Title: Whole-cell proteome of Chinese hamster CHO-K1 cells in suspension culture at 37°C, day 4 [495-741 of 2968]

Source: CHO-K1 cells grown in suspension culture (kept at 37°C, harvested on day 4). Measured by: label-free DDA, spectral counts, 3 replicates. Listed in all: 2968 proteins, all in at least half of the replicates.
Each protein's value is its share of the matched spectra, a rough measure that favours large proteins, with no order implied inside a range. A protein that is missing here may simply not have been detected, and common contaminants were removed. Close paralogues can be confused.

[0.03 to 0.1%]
Aladin (Aaas) [G3HV48]; Acyl-CoA dehydrogenase family member 9, mitochondrial (Acad9) [G3I7H7]; Actin-related protein 3 (Actr3) [G3GZE6]; Aminoacyl tRNA synthase complex-interacting multifunctional protein 2 (AIMP2) [Q9WVM7]; AH receptor-interacting protein (Aip) [G3I3Z1]; Annexin (Anxa11) [G3HHA9]; AP-2 complex subunit alpha (Ap2a2) [G3I3I0]; AP-2 complex subunit mu-1 (Ap2m1) [G3I319]; Rho GTPase-activating protein 1 (Arhgap1) [G3GYJ1]; ADP-ribosylation factor-like protein 3 (Arl3) [G3I757]; Actin-related protein 2/3 complex subunit (Arpc1b) [G3I390]; Arp2/3 complex 34 kDa subunit (Arpc2) [G3IEK1]; ATP synthase subunit d, mitochondrial (Atp5pd) [G3GTF9]; Hsp90 co-chaperone Cdc37 (Cdc37) [G3H6C5]; Anamorsin (Ciapin1) [G3HIL4]; Canopy FGF signaling regulator 2 (Cnpy2) [G3HRP2]; COP9 signalosome complex subunit 4 (Cops4) [G3IA32]; Copine-3 (Cpne3) [G3I9G3]; Carnitine O-palmitoyltransferase 2, mitochondrial (Cpt2) [G3GTN3]; Cysteine and glycine-rich protein 1 (Csrp1) [G3H3I9]; Cathepsin D (Ctsd) [G3I4W7]; cathepsin X (ctsz) [Q9EPP7]; Dolichyl-diphosphooligosaccharide--protein glycosyltransferase 48 kDa subunit (Ddost) [G3H9T1]; RNA helicase (Ddx10) [G3HFP5]; RNA helicase (Ddx23) [G3I6K0]; ATP-dependent RNA helicase DDX42 (Ddx42) [G3HCV0]; H/ACA ribonucleoprotein complex subunit DKC1 (Dkc1) [G3HV92].
DnaJ homolog subfamily C member 10 (Dnajc10) [G3H8H7]; Destrin (Dstn) [G3GVX2]; EH domain-containing protein 3 (Ehd3) [G3I4G0]; Eukaryotic translation initiation factor 2A (Eif2a) [G3HG40]; Eukaryotic translation initiation factor 3 subunit F (EIF3F) [G3I638]; Eukaryotic translation initiation factor 3 subunit G (Eif3g) [G3H6E1]; Eukaryotic translation initiation factor 5A (Eif5a2) [G3I948]; Epidermal growth factor receptor kinase substrate 8 (Eps8) [G3H9Z5]; Aminopeptidase (Erap1) [G3H748]; Phenylalanyl-tRNA synthetase beta chain (Farsb) [G3IBQ9]; Four and a half LIM domains protein 2 (Fhl2) [G3H5P2]; Peptidylprolyl isomerase (Fkbp10) [G3HLV1]; Aldose 1-epimerase (Galm) [G3HSZ6]; ATPase Asna1 (Get3) [G3HCW3]; Elongation factor G, mitochondrial (Gfm1) [G3I518]; Glyoxalase domain-containing protein 4 (Glod4) [G3HTG9]; Glutathione reductase, mitochondrial (Gsr) [G3H609]; Nucleolar GTP-binding protein 1 (Gtpbp4) [G3GR93]; PC4 and SFRS1-interacting protein (H671_2g5856) [G3HCB0]; Mitogen-activated protein kinase (H671_3g9054) [G3I4H1]; Chromobox protein-like 5 (HP1 alpha) [Q6E6J6]; Calpain-2 catalytic subunit (I79_000054) [G3GRB1]; UBX domain-containing protein 7 (I79_000633) [G3GSL6]; A-kinase anchor protein 12 (I79_001159) [G3GU12]; Obg-like ATPase 1 (I79_001282) [G3GUC8]; Serine/threonine-protein kinase WNK2 (I79_001340) [G3GUH8]; Protein transport protein SEC23 (I79_001865) [G3GVW1].
Proteasome endopeptidase complex (I79_002199) [G3GWR8]; Brain-specific angiogenesis inhibitor 1-associated protein 2 (I79_002368) [G3GX55]; Protein disulfide-isomerase (I79_002399) [G3GXA9]; THO complex subunit 4 (I79_002401) [G3GXB1]; Dolichyl-diphosphooligosaccharide--protein glycosyltransferase subunit 2 (I79_002619) [G3GXX4]; Complement component 1 Q subcomponent-binding protein, mitochondrial (I79_002810) [G3GYD5]; Cytoskeleton-associated protein 5 (I79_002875) [G3GYJ5]; 26S protease regulatory subunit 6A (I79_002888) [G3GYK8]; Caprin-1 (I79_003032) [G3GYY2]; Coatomer subunit gamma (I79_003155) [G3GZ72]; Reticulocalbin-1 (I79_003169) [G3GZA9]; Phosphoglycerate mutase 1 (I79_003415) [G3GZW8]; Reticulocalbin-2 (I79_003587) [G3H0D2]; Putative ATP-dependent RNA helicase DDX46 (I79_003884) [G3H160]; Tripartite motif-containing protein 25 (I79_003959) [G3H1D2]; Heterogeneous nuclear ribonucleoprotein A/B (I79_004352) [G3H2E2]; Neural cell adhesion molecule 1 (I79_004399) [G3H2I6]; Cytochrome c, somatic (I79_004417) [G3H2K2]; Insulin-degrading enzyme (I79_004954) [G3H3W4]; Regulator of nonsense transcripts 1 (I79_005087) [G3H487]; Inositol-3-phosphate synthase 1 (I79_005097) [G3H497]; LanC-like protein 1 (I79_005333) [G3H4X0]; Tight junction protein ZO-1 (I79_005485) [G3H5A7]; HEAT repeat-containing protein 3 (I79_005614) [G3H5M8]; LIM and SH3 domain protein 1 (I79_005710) [G3H5W5]; Serine/threonine-protein phosphatase (I79_005760) [G3H627]; Rho guanine nucleotide exchange factor 6 (I79_005967) [G3H6K2].
Lipoprotein lipase (I79_006077) [G3H6V7]; ATP6V1B2 (I79_006080) [G3H6W0]; Kinectin (I79_006238) [G3H7A8]; Galectin (I79_006244) [G3H7B3]; Sialic acid synthase (I79_006290) [G3H7F9]; Carboxypeptidase (I79_006816) [G3H8V5]; Adenylate kinase 2, mitochondrial (I79_006890) [G3H928]; Ubiquitin carboxyl-terminal hydrolase 15 (I79_007088) [G3H9L2]; Huntingtin-interacting protein 1 (I79_007259) [G3HA18]; ATP synthase subunit alpha, mitochondrial (I79_007392) [G3HAE3]; C-jun-amino-terminal kinase-interacting protein 4 (I79_007764) [G3HBD6]; Leucine-rich repeat-containing protein 59 (I79_007777) [G3HBE9]; Calmodulin (I79_007796) [G3HBG8]; Transducin beta-like protein 3 (I79_007957) [G3HBQ0]; Ubiquitin-associated protein 2-like (I79_008037) [G3HBZ8]; Far upstream element-binding protein 2 (I79_008220) [G3HCK9]; cAMP-dependent protein kinase catalytic subunit alpha (I79_008384) [G3HD12]; Thioredoxin domain-containing protein 5 (I79_008476) [G3HD97]; Protein FAM98A (I79_009098) [G3HEV1]; Dihydrolipoamide acetyltransferase component of pyruvate dehydrogenase complex (I79_009418) [G3HFQ4]; Ubiquitin-conjugating enzyme E2 L3 (I79_009507) [G3HFY9]; Cation-independent mannose-6-phosphate receptor (I79_009791) [G3HGQ1]; Protein FAM98B (I79_010217) [G3HHV6]; Superkiller viralicidic activity 2-like 2 (I79_010238) [G3HHX7]; 26S proteasome non-ATPase regulatory subunit 8 (I79_010746) [G3HJA4]; Alpha-actinin-4 (I79_010752) [G3HJB0]; Alpha-actinin-4 (I79_010753) [G3HJB1].
Insulin-like growth factor 2 mRNA-binding protein 2 (I79_011259) [G3HKN0]; Protein SET (I79_011260) [G3HKN1]; Cytochrome b-c1 complex subunit 1, mitochondrial (I79_011272) [G3HKP3]; SWI/SNF complex subunit SMARCC1 (I79_011288) [G3HKQ9]; Vacuolar protein-sorting-associated protein 25 (I79_011730) [G3HLY6]; Synaptic vesicle membrane protein VAT-1-like (I79_011747) [G3HM03]; Microtubule-actin cross-linking factor 1, isoform 4 (I79_012206) [G3HN72]; Polyadenylate-binding protein 4 (I79_012213) [G3HN77]; RNA-binding protein 25 (I79_012288) [G3HNF0]; Acyl-coenzyme A thioesterase 2, mitochondrial (I79_012300) [G3HNG2]; Triosephosphate isomerase (I79_012448) [G3HNV4]; Phosphoglycerate kinase (I79_012485) [G3HNY4]; Kinesin-like protein KIF15 (I79_012548) [G3HP44]; BAT2 domain-containing protein 1 (I79_012731) [G3HPL6]; Myosin-Vb (I79_013090) [G3HQI8]; Nascent polypeptide-associated complex subunit alpha, muscle-specific form (I79_013472) [G3HRM8]; ELAV-like protein (I79_013537) [G3HRR5]; Ubiquitin-conjugating enzyme E2 N (I79_013714) [G3HS88]; Lamin-B2 (I79_013862) [G3HSM8]; Proto-oncogene C-crk (I79_014183) [G3HTF8]; Galactokinase (I79_014328) [G3HTU8]; Acyl-coenzyme A oxidase (I79_014341) [G3HTV9]; Signal recognition particle 68 kDa protein (I79_014347) [G3HTW7]; Poly(RC)-binding protein 2 (I79_014816) [G3HV39]; Squamous cell carcinoma antigen recognized by T-cells 3 (I79_014984) [G3HVJ5]; Golgi-specific brefeldin A-resistance guanine nucleotide exchange factor 1 (I79_015874) [G3HXV9]; Serine/threonine-protein phosphatase 2A 55 kDa regulatory subunit B (I79_015996) [G3HY75].
DnaJ-like subfamily B member 11 (I79_016100) [G3HYG7]; RuvB-like helicase (I79_016646) [G3HZY1]; Elongation factor 1-gamma (I79_016749) [G3I072]; Platelet-activating factor acetylhydrolase IB subunit gamma (I79_016910) [G3I0M2]; Nicotinamide phosphoribosyltransferase (I79_016952) [G3I0R3]; Liprin-beta-1 (I79_017000) [G3I0V9]; [Protein ADP-ribosylarginine] hydrolase (I79_017258) [G3I1J6]; Purine nucleoside phosphorylase (I79_017328) [G3I1R2]; Glyceraldehyde-3-phosphate dehydrogenase (I79_017344) [G3I1S5]; Developmentally-regulated GTP-binding protein 1 (I79_017418) [G3I1Z7]; Cytoskeleton-associated protein 4 (I79_017443) [G3I220]; Splicing factor 3B subunit 2 (I79_017595) [G3I2F2]; U4/U6.U5 tri-snRNP-associated protein 1 (I79_017600) [G3I2F8]; Transcription intermediary factor 1-beta (I79_017700) [G3I2Q7]; Ran GTPase-activating protein 1 (I79_018572) [G3I531]; Hsc70-interacting protein (I79_018582) [G3I539]; Heterogeneous nuclear ribonucleoprotein M (I79_018809) [G3I5Q4]; 40S ribosomal protein S12 (I79_019322) [G3I737]; Proteasome endopeptidase complex (I79_019395) [G3I7A8]; RNA-binding protein FUS (I79_019424) [G3I7D7]; Ataxin-2-like protein (I79_019514) [G3I7M1]; Dynactin subunit 1 (I79_019612) [G3I7W3]; Ubiquitin thioesterase OTUB1 (I79_019736) [G3I873]; AP-2 complex subunit beta (I79_019782) [G3I8B9]; WD40 repeat-containing protein SMU1 (I79_019992) [G3I8W0]; Ribosomal RNA processing protein 1-like B (I79_020184) [G3I9E3]; General vesicular transport factor p115 (I79_020190) [G3I9F0].
Proteasome subunit alpha type (I79_020214) [G3I9G7]; Pre-mRNA-processing factor 6 (I79_021114) [G3IBT1]; Ataxin-10 (I79_021377) [G3ICH9]; Voltage-gated potassium channel subunit beta-2 (I79_021415) [G3ICL7]; 40S ribosomal protein S17 (I79_021541) [G3ICY6]; 40S ribosomal protein S3 (I79_021716) [G3IDD9]; Nuclear pore complex protein Nup214 (I79_021774) [G3IDJ2]; Nucleolin (I79_022400) [G3IF80]; Flap endonuclease 1 (I79_022524) [G3IFK1]; Protein unc-45-like A (I79_022697) [G3IG20]; Serrate RNA effector molecule-like (I79_023004) [G3IGS8]; Isoamyl acetate-hydrolyzing esterase 1-like (I79_023269) [G3IHH9]; Heterogeneous nuclear ribonucleoprotein U-like protein 2 (I79_023494) [G3II33]; Methylosome protein 50 (I79_023569) [G3IIA1]; Eukaryotic translation initiation factor 4E (I79_023644) [G3IIH3]; Cornifin-A (I79_023682) [G3IIK9]; Pyridoxal kinase (I79_024458) [G3IKQ5]; Glutaredoxin-3 (I79_024482) [G3IKS9]; 26S proteasome non-ATPase regulatory subunit 5 (I79_024849) [G3ILS7]; 26S proteasome non-ATPase regulatory subunit 1 (I79_024971) [G3IM40]; UDP-glucose 6-dehydrogenase (I79_025636) [G3INU6]; 26S proteasome non-ATPase regulatory subunit 3 (I79_026038) [G3IPV6]; Isocitrate dehydrogenase (Idh1) [G3HU51]; Isocitrate dehydrogenase (Idh2) [G3IHC0]; Isocitrate dehydrogenase (Idh3b) [G3H450]; Isopentenyl-diphosphate Delta-isomerase 1 (Idi1) [G3GR90]; Inosine-5'-monophosphate dehydrogenase (IMPDH) [G3GZ89].
Isovaleryl-CoA dehydrogenase, mitochondrial (Ivd) [G3ICJ8]; Kelch domain-containing protein 4 (Klhdc4) [G3GRV0]; Dynein light chain (LOC100755794) [G3I9M5]; Glutathione S-transferase Mu 1 (LOC100757858) [G3INF7]; ATP synthase subunit gamma (LOC100760824) [G3GR61]; Histone H2A (LOC100766018) [G3HMB9]; 60S ribosomal protein L17 (LOC100769775) [G3HMS8]; GTP-binding nuclear protein Ran (LOC100771164) [G3IHE5]; Myosin regulatory light chain 12B (LOC100773835) [G3IA94]; Microtubule-associated protein RP/EB family member 1 (Mapre1) [G3HE84]; Microsomal glutathione S-transferase 1 (Mgst1) [G3H9Z1]; Diphosphomevalonate decarboxylase (Mvd) [G3GRT8]; RNA cytidine acetyltransferase (Nat10) [G3GYY4]; Condensin complex subunit 2 (Ncaph) [G3H042]; NADH dehydrogenase [ubiquinone] flavoprotein 3, mitochondrial (Ndufv3) [G3HLE5]; MKI67 FHA domain-interacting nucleolar phosphoprotein (Nifk) [G3H134]; Omega-amidase NIT2 (Nit2) [G3HMN4]; Nucleolar phosphoprotein p130 (Nolc1) [G3HXV5]; Nuclear pore complex protein (Nup107) [G3GY25]; Dynamin-like 120 kDa protein, mitochondrial (Opa1) [G3HWY6]; Non-specific serine/threonine protein kinase (Pak2) [G3GSK4]; Pyruvate carboxylase (Pc) [G3I4L6]; Prenylcysteine oxidase (Pcyox1) [G3HXK8]; Pyruvate dehydrogenase E1 component subunit alpha (Pdha1) [G3H5K6]; Peptidyl-prolyl cis-trans isomerase (Ppib) [G3H533]; Peroxiredoxin (Prdx5) [G3I887]; Proteasome subunit beta (Psmb5) [G3HRD9].
Proteasome subunit beta (Psmb7) [G3I9D3]; Peroxidasin-like (Pxdn) [G3HBI1]; Ras-related protein Rab-11B (Rab11b) [G3I5Q9]; RAB7A, member RAS oncogene family (Rab7a) [G3HID1]; RNA-binding protein 39 (Rbm39) [G3HAR7]; Regulator of chromosome condensation (Rcc1) [G3H1Y8]; Oligoribonuclease, mitochondrial (Rexo2) [G3I230]; 60S ribosomal protein L23 (Rpl23) [G3H5W4]; 40S ribosomal protein S11 (Rps11) [G3I004]; 40S ribosomal protein S21 (Rps21) [G3HGW7]; Ribonucleoside-diphosphate reductase (Rrm1) [G3I3B7]; Ras suppressor protein 1 (Rsu1) [G3HN65]; Protein S100 (S100a5) [G3HC31]; Protein transport protein Sec24C (Sec24c) [G3GWP1]; Septin-2 (Septin2) [G3H4V1]; SH3 domain-binding glutamic acid-rich-like protein (Sh3bgrl) [G3I1P5]; S-phase kinase-associated protein 1 (Skp1) [G3H2C9]; Na(+)/H(+) exchange regulatory cofactor NHE-RF (Slc9a3r1) [G3GTH2]; Succinate--CoA ligase (SUCLG1) [G3HQ05]; Protein unc-84-like B (Sun2) [G3I2J5]; Transmembrane protein 43 (Tmem43) [G3GS14]; Tubulin beta chain (Tubb4b) [Q60455]; Thymidylate synthase (Tyms) [G3IFY1]; UDP-N-acetylhexosamine pyrophosphorylase (Uap1) [G3HQK5]; Ubiquitin-conjugating enzyme E2 K (Ube2k) [G3IBF7]; Ubiquitin carboxyl-terminal hydrolase (Uchl5) [G3HUN1]; U4/U6.U5 tri-snRNP-associated protein 2 (Usp39) [G3HPY5].
Small subunit processome component 20-like (Utp20) [G3H683]; Voltage-dependent anion-selective channel protein 2 (Vdac2) [G3GWR2]; Exportin-T (Xpot) [G3H9J8]; Zinc finger CCCH domain-containing protein 18 (Zc3h18) [G3GRU2].